GLYMA_05G231900 – Aldedh domain-containing protein, Glycine max

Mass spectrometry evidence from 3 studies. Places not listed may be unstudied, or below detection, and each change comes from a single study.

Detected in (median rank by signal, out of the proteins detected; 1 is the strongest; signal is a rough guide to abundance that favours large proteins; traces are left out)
root: #930 of 5500 (1 study)
radicle: #1200 of 3100 (1 study)
leaf: #2600 of 7200 (1 study)